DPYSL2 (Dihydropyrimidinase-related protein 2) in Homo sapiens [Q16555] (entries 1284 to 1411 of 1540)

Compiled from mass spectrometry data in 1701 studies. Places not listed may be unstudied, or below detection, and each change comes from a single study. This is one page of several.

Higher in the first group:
  BAP1 overexpression vs control, after syncytiotrophoblast differentiation — syncytiotrophoblasts differentiated in culture from human trophoblast stem cells — 1.9× (n=3)
  early-onset Alzheimer's disease vs age-matched cognitively unimpaired younger controls — post-mortem middle temporal lobe grey matter from human donors — 1.9× (n=11)
  LPS (100 ng/ml, 24 h) vs untreated — human THP-1 monocytic cells — 2× (n=3)
  10 µM L41 (72 h) vs untreated — human U251 glioblastoma cells — 1.5× (n=3)

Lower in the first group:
  dBET6-resistant vs parental — human A1847 ovarian cancer cells — 4.1× (n=4)
  adrenocortical tumour vs normal adrenal tissue — adrenal gland tissue from children — 1.8× (n=32)
  about 31-33 weeks vs about 26 weeks of gestation — albumin-depleted amniotic fluid from pregnant women — 1.6× (n=7)
  EBV infection (2 days) vs uninfected — primary B cells isolated from human peripheral blood and cultured — 2.2× (n=3)
  EBV infection (4 days) vs uninfected — primary B cells isolated from human peripheral blood and cultured — 2.5× (n=3)
  EBV infection (7 days) vs uninfected — primary B cells isolated from human peripheral blood and cultured — 2.5× (n=3)
  EBV infection (14 days) vs uninfected — primary B cells isolated from human peripheral blood and cultured — 3× (n=3)
  EBV infection (28 days) vs uninfected — primary B cells isolated from human peripheral blood and cultured — 1.9× (n=3)
  ARDS vs healthy control — sorted CD14++CD16- classical blood monocytes of adults — 2.6× (n=4)
  COVID-19 patients vs healthy controls — high-abundance-protein-depleted serum from adult humans — 1.3× (n=7)
  active MSC-EV preparations vs platelet lysate EV control — extracellular vesicles from conditioned medium of human bone marrow mesenchymal stromal cells vs extracellular vesicles prepared from unconditioned platelet lysate-supplemented culture medium — 1.5× (n=3)
  50 µM morphine (24 h) vs untreated — extracellular vesicles released by primary human brain microvascular endothelial cells grown in culture — 1.5× (n=3)
  triple-negative breast tumor vs matched adjacent non-tumor tissue — surgically resected breast tissue from patients with triple-negative breast cancer — 2.1× (n=9)
  ancestral SARS-CoV-2 (7 days) vs UV-inactivated ancestral virus — human Calu-3 lung adenocarcinoma cells — 1.4× (n=3)
  ancestral SARS-CoV-2 (7 days) vs not infected — human Calu-3 lung adenocarcinoma cells — 1.5× (n=3)
  alpha variant SARS-CoV-2 (7 days) vs not infected — human Calu-3 lung adenocarcinoma cells — 1.6× (n=3)
  schizophrenia patient-derived vs healthy control-derived — cerebral organoids (35-40 days in vitro) differentiated from human induced pluripotent stem cells — 1.4× (n=8)
  colorectal cancer tumor vs adjacent normal tissue — colon tissue from colorectal cancer patients — 1.6× (n=45)
  differentiated cells vs stem cells — differentiated epithelial cells of human colon organoids grown in vitro vs stem cells of human colon organoids grown in vitro — 1.7× (n=3)
  interferon gamma (600 ng/ml, 48 h) vs DMSO vehicle control — colorectal cancer patient-derived organoid cells expanded in culture — 1.8× (n=3)
  rosiglitazone vs solvent control — adipocytes differentiated in culture from stromal vascular fraction cells of human subcutaneous adipose tissue — 1.8× (n=7)
  embryoid body differentiation vs undifferentiated stem cells — embryoid bodies differentiated from human HS980 embryonic stem cells vs human HS980 embryonic stem cells — 1.4× (n=3)
  DRESS vs healthy skin — pan-cytokeratin-positive keratinocytes laser-microdissected from FFPE skin biopsies of people — 1.6× (n=5)
  toxic epidermal necrolysis vs healthy skin — pan-cytokeratin-positive keratinocytes laser-microdissected from FFPE skin biopsies of people — 1.6× (n=5)
  neoplastic parenchyma vs histologically healthy acinar parenchyma — microdissected parenchymal regions of pancreas from pancreatic ductal adenocarcinoma patients — 1.5× (n=9)
  invasive carcinoma vs FOXJ1-negative epithelium — laser-microdissected epithelial cells from human fallopian tube lesions and high-grade serous carcinoma — 2.3× (n=6)
  filaggrin shRNA knockdown vs scrambled shRNA control — human HaCaT keratinocyte cells transduced with lentiviral shRNA — 1.6× (n=4)
  BRG1 knockout after 8 months vs early time point — human HCT116 colorectal cancer cells — 1.4× (n=2)
  cPDS vs untreated — human HEK293T cells — 1.5× (n=5)
  day 12 of hepatogenic differentiation vs day 0 undifferentiated — human induced pluripotent stem cells undergoing hepatogenic differentiation — 1.9× (n=4)
  serum-free substitute vs fetal bovine serum at seeding, 1 week culture — 3D spheroids of primary human hepatocytes — 2.1× (n=4)
  serum-free substitute vs fetal bovine serum at seeding, 2 weeks culture — 3D spheroids of primary human hepatocytes — 1.8× (n=4)
  serum-free substitute vs fetal bovine serum at seeding, 3 weeks culture — 3D spheroids of primary human hepatocytes — 1.8× (n=4)
  HCMV infection (48 h) vs mock, in wild-type cells — human HFF-1 foreskin fibroblasts — 1.6× (n=4)
  HCMV infection (72 h) vs mock, in wild-type cells — human HFF-1 foreskin fibroblasts — 2.2× (n=4)
  HCMV infection (72 h) vs mock, in ZAP knockout cells — human HFF-1 foreskin fibroblasts — 1.9× (n=4)
  venetoclax-azacitidine resistant subline vs parental — human HL-60 acute myeloid leukemia cells — 1.9× (n=4)
  narciclasine (24 h) vs DMSO — human HMC3 microglial cells — 1.6× (n=3)
  10 µM DUBTAC A1 (48 h) vs DMSO — human Huh7 cells — 1.6× (n=3)
  induced hepatocytes vs iPSCs, both control — induced hepatocytes differentiated from human iPSCs in culture vs human induced pluripotent stem cells — 2.7× (n=5)
  iPSC 201B7 vs parental dermal fibroblasts — human induced pluripotent stem cells 201B7 vs human dermal fibroblasts HDF1388 in culture — 1.6× (n=3)
  aneurysm tissue without thrombus vs control aorta — infrarenal abdominal aorta tissue from human adults — 2× (n=5)
  day 60 vs day 5 of maturation, wild type — human iPSC-derived cardiomyocytes — 4.5× (n=3)
  day 60 vs day 5 of maturation, cTnC D65A mutant — human iPSC-derived cardiomyocytes — 1.9× (n=3)
  day 17 of differentiation vs day 0 — human induced pluripotent stem cells differentiated into keratinocytes in culture — 3.4× (n=5)
  day 4 of differentiation vs day 0 iPSCs — human Ff-I01 iPSCs differentiated into hepatocyte-like cells in 2D culture — 3.3× (n=2)
  day 7 of differentiation vs day 0 iPSCs — human Ff-I01 iPSCs differentiated into hepatocyte-like cells in 2D culture — 8.2× (n=3)
  day 9 of differentiation vs day 0 iPSCs — human Ff-I01 iPSCs differentiated into hepatocyte-like cells in 2D culture — 6.7× (n=3)
  day 11 of differentiation vs day 0 iPSCs — human Ff-I01 iPSCs differentiated into hepatocyte-like cells in 2D culture — 8.3× (n=3); this study has 3 more such comparisons
  basal-out suspension culture vs Matrigel culture, both in differentiation medium for 6 days — human jejunal enteroids derived from adult stem cells — 3.7× (n=4)
  apical-out suspension culture vs Matrigel culture, both in differentiation medium for 6 days — human jejunal enteroids derived from adult stem cells — 2× (n=4)
  CTL019 CAR-T cells (3 days) vs no CAR-T cells, non-targeting control — human JeKo-1 mantle cell lymphoma cells with CRISPR activation — 1.6× (n=3)
  chromophobe renal cell carcinoma tumour vs adjacent healthy kidney tissue — adjacent non-tumour kidney tissue from patients with chromophobe renal cell carcinoma — 4× (n=10)
  hepatocellular carcinoma vs intrahepatic cholangiocarcinoma on normal liver — fresh-frozen tumour tissue from patients with liver or bile duct cancers — 3.6× (n=6)
  10 nM R1881 vs ethanol vehicle — human LNCaP cells grown in charcoal-stripped serum medium — 1.6× (n=3)
  lung adenocarcinoma vs matched adjacent normal lung — surgically resected lung tissue from lung adenocarcinoma patients — 2.6× (n=22)
  lung tumor vs normal tumor-adjacent tissue — lung tissue of non-small cell lung cancer patients — 2.5× (n=25)
  fibrotic honeycomb airways vs non-fibrotic control airways — airway cells laser-microdissected from human lung tissue sections — 2.3× (n=6)
  squamous cell carcinoma vs adenocarcinoma — early-stage non-small cell lung cancer tumours — 2.7× (n=32)
  large cell carcinoma vs adenocarcinoma — early-stage non-small cell lung cancer tumours — 1.6× (n=22)
  large cell neuroendocrine carcinoma vs adenocarcinoma — early-stage non-small cell lung cancer tumours — 1.8× (n=10)
  doxycycline-induced EWSR1-FLI1 knockdown vs untreated — human MHH-ES-1 Ewing sarcoma cells with doxycycline-inducible EWSR1-FLI1 shRNA — 1.9× (n=3)
  NPC1 knockout vs wild type — human MNT-1 melanoma cells — 1.9× (n=3)
  interferon gamma (M1 polarisation) vs M-CSF-only control — surface proteins of human monocyte-derived macrophages differentiated in culture from CD14+ blood monocytes — 2× (n=2)
  interleukin-4 (M2a polarisation) vs M-CSF-only control — surface proteins of human monocyte-derived macrophages differentiated in culture from CD14+ blood monocytes — 1.8× (n=2)
  radioresistant OE33R vs parental radiosensitive OE33P — human OE33 oesophageal adenocarcinoma cells — 4.1× (n=4)
  5 uM brequinar (24 h) vs DMSO — human PaTu-8902 pancreatic cancer cells — 1.5× (n=3)
  500 nM brequinar (7 days) vs DMSO — human PaTu-8902 pancreatic cancer cells — 1.8× (n=3)
  5 uM brequinar (7 days) vs DMSO — human PaTu-8902 pancreatic cancer cells — 2× (n=3)
  ZNF217 knockout vs wild type — human RC-K8 lymphoma cell clones — 1.4× (n=4)
  doxycycline-induced EWSR1-FLI1 knockdown vs untreated — human RD-ES Ewing sarcoma cells with doxycycline-inducible EWSR1-FLI1 shRNA — 1.7× (n=3)
  FLCN knockout vs FLCN wild-type — human RPTEC/TERT1 renal proximal tubular epithelial cells — 1.5× (n=3)
  rosiglitazone vs DMSO (8 days) — in vitro differentiated human SGBS adipocytes — 1.7× (n=3)
  differentiation for 10 days vs undifferentiated, wild type — human SH-SY5Y neuroblastoma cells — 1.7× (n=3)
  psoriatic lesional skin vs healthy skin — skin biopsies of human volunteers and psoriasis patients — 1.9× (n=5)
  lesional vs normally looking skin of psoriasis patients — skin biopsies of human volunteers and psoriasis patients — 1.7× (n=5)
  2 days after wounding vs 1 day after wounding — full-thickness skin biopsies from leg wounds of healthy older adults — 1.7× (n=14)
  7 days after wounding vs 1 day after wounding — full-thickness skin biopsies from leg wounds of healthy older adults — 1.8× (n=14)
  periprosthetic joint infection vs non-infectious arthroplasty failure — sonicate fluid from arthroplasty components removed at revision surgery from people — 2.2× (n=24)
  M1 polarisation (IFN-γ and LPS) vs unpolarised M0 — serum-free conditioned medium from PMA-differentiated human THP-1 macrophages — 1.7× (n=3)
  squamous cell carcinoma vs basal cell carcinoma — tumour interstitial fluid from human skin tumour biopsies — 4.2× (n=7)
  U266 EVs vs MM.1s EVs — extracellular vesicles from human U266 multiple myeloma cells vs extracellular vesicles from human MM.1s multiple myeloma cells — 1.7× (n=3)
  olaparib vs DMSO, both ARH3 knockout with 90 min H2O2 — chromatin fraction of human U2OS ARH3 knockout cells — 1.6× (n=4)
  TBXT-inhibiting DARPin D4 vs control DARPin E3_5, both with non-targeting sgRNA — human UM-Chor1 chordoma cells expressing Cas9 — 2.3× (n=3)
  TBXT-inhibiting DARPin D4 vs control DARPin E3_5, both with IGFBP3 knockout — human UM-Chor1 chordoma cells expressing Cas9 — 2.1× (n=3)
  CKD stage 5 vs CKD stage 1 — urine of adult people — 4.9× (n=9)
  TA shRNA knockdown vs no knockdown, both with doxycycline for 9 days — human WaGa Merkel cell carcinoma cells — 3.3× (n=3)
  TA shRNA knockdown vs wild type (10 days) — human WaGa Merkel cell carcinoma cells — 2.2× (n=3)
  etoposide-resistant WERI-ETOR vs parental WERI-RB1 — human WERI-RB1 retinoblastoma cells — 2.2× (n=5)

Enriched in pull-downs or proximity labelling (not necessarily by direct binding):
  HA-SARS-CoV-2 ORF3 pull-down vs control pull-down — anti-HA pull-downs from human A549 cells expressing HA-tagged viral proteins — 2.2× (n=4)
  PLIN1-APEX2 labeling vs negative control without H2O2, both with forskolin — neutravidin pull-downs of biotinylated proteins from human adipocytes differentiated in culture from adipose-derived progenitor cells — 8.2× (n=3)
  nanoparticle set A enrichment vs no nanoparticles — human cerebrospinal fluid peptides in the flow-through of mixed-mode anion exchange glycopeptide enrichment — 5.9× (n=2)
  nanoparticle set B enrichment vs no nanoparticles — human cerebrospinal fluid peptides in the flow-through of mixed-mode anion exchange glycopeptide enrichment — 4.2× (n=2)
  BirA*-FLAG-HDLBP induced (doxycycline) vs uninduced, both with biotin — streptavidin pull-downs of biotinylated proteins from human HEK293 Flp-In T-REx cells carrying BirA*-FLAG-HDLBP — quantified only in HDLBP BioID (n=2)
  nsp1-BioID2 pull-down vs BioID2-HA control pull-down — streptavidin pull-downs of biotinylated proteins from human HEK293 cells expressing BioID2 fusions — 7.3× (n=2)
  RNPS1 C-terminal deletion-TurboID vs NLS-TurboID control — streptavidin pull-downs of biotinylated proteins from human HEK293 Flp-In T-REx cells expressing FLAG-TurboID constructs — 23× (n=4)
  RNPS1 RRM-TurboID vs NLS-TurboID control — streptavidin pull-downs of biotinylated proteins from human HEK293 Flp-In T-REx cells expressing FLAG-TurboID constructs — 20× (n=4)
  10 µM P4:30 probe vs DMSO without probe — streptavidin pull-downs of probe-labeled proteins from HEK293 cell lysate — 2.6× (n=4, technical repeats)
  TurboID-SCAPER pull-down vs untagged cells, both with combretastatin A4 — streptavidin pull-downs of biotinylated proteins from human Flp-In T-REx HEK293 cells — 12× (n=2)
  HA-miniTurboID-DPP9 pull-down vs DPP9 knockout cells without bait — streptavidin pull-downs of biotinylated proteins from human HEK293 DPP9 knockout Flp-In T-REx cells — quantified only in mTB-DPP9 bait (n=3)
  HA-miniTurboID-DPP9 S730A pull-down vs cells without bait, both with thapsigargin — streptavidin pull-downs of biotinylated proteins from human HEK293 DPP9 knockout Flp-In T-REx cells — 14× (n=2)
  anti-CCT3 IP vs mock IgG IP, cytoplasmic fraction — pull-downs from the cytoplasmic fraction of DSP-crosslinked human HEK293-F cells — 9.9× (n=4)
  APEX2-SEC12 vs APEX2 alone, in parental cells — human 293T cells expressing APEX2 alone or APEX2-tagged ER exit site components — quantified only in PAR SEC12 (n=4)
  APEX2-SEC13 vs APEX2 alone, in parental cells — human 293T cells expressing APEX2 alone or APEX2-tagged ER exit site components — quantified only in PAR SEC13 (n=4)
  APEX2-SEC23B vs APEX2 alone, in parental cells — human 293T cells expressing APEX2 alone or APEX2-tagged ER exit site components — quantified only in PAR SEC23B (n=4)
  APEX2-SEC24A vs APEX2 alone, in parental cells — human 293T cells expressing APEX2 alone or APEX2-tagged ER exit site components — quantified only in PAR SEC24A (n=4); this study has 2 more such comparisons
  EVI1 pull-down vs IgG control — anti-EVI1 RIME pull-downs from human HNT34 cells — 2.9× (n=2)
  CP110 pull-down vs no-antibody control — centrosome-bait immunoprecipitates from iPSC-derived human neurons (day 40) — 4.9× (n=4)
  UltraID-MALT1 wild type vs UltraID-P2A-MALT1 control — streptavidin pull-downs of biotin-labelled proteins from MALT1-knockout Jurkat cells reconstituted with UltraID constructs — 6× (n=3)
  ISG15 pull-down in wild-type vs UBE2L6 (UBC8) knockout cells — anti-ISG15 immunoprecipitates from human MDA-MB-231 breast cancer cells — quantified only in wild type (n=2)
  HA-AURORA A pull-down vs empty vector control — anti-HA immunoprecipitates from thymidine-synchronized S-phase human MV4-11 cells — quantified only in AURKA bait (n=2)
  HA-AURORA A pull-down vs empty vector control, both with RNase treatment — anti-HA immunoprecipitates from thymidine-synchronized S-phase human MV4-11 cells — quantified only in AURKA bait +RNase (n=2)
  BirA-KINDLIN3 vs wild type, both with biotin — streptavidin pull-downs from human NB4 promyelocytic leukemia cells differentiated with ATRA for 7 days — quantified only in BirA-KINDLIN3 + biotin (n=3)
  APEX2-CCNF biotinylation with biotin-phenol vs without biotin-phenol — streptavidin pull-downs from human SH-SY5Y cells stably expressing myc-APEX2-CCNF — quantified only in with biotin-phenol (n=3)
  YFP-PML pull-down vs wild-type control pull-down, both treated with 1 uM arsenic for 2 h — anti-GFP nanobody pull-downs from nuclear extracts of human U2OS cells — quantified only in YFP-PML arsenic (n=4)
  MCL1 pull-down vs control IgG, in control siRNA cells — immunoprecipitates from human U2OS cells — 85× (n=3)
  MCL1 pull-down vs control IgG, in HUWE1 siRNA cells — immunoprecipitates from human U2OS cells — 74× (n=3)
  FRS2-APEX2 pull-down vs FRS2-mNeonGreen no-APEX control, in serum-free medium — streptavidin pull-downs of biotin-phenol-labeled proteins from human UW228 medulloblastoma cells expressing FRS2 fusions — 3.1× (n=3)

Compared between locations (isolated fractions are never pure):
  embryonal carcinoma cells vs foreskin fibroblasts — Homo sapiens — 3.2× lower (n=3)
  adipocyte-fraction EVs vs stromal vascular fraction EVs — Homo sapiens extracellular vesicles — 1.7× lower (n=11)
  primary adipocytes vs stromal vascular fraction — Homo sapiens — 5.4× lower (n=7)
  EV-rich SEC fraction vs bulk protein SEC fraction — Homo sapiens ascites — 4.2× higher (n=12)
  density fraction 4 (endo-lysosomal-enriched EVs) vs fraction 1 (plasma membrane-enriched EVs) — extracellular vesicles isolated by density gradient from postmortem brain tissue of individuals with Alzheimer's disease — 2× lower (n=8)
  density fraction 7 (mitochondria-enriched EVs) vs fraction 4 (endo-lysosomal-enriched EVs) — extracellular vesicles isolated by density gradient from postmortem brain tissue of individuals with Alzheimer's disease — 1.6× lower (n=8)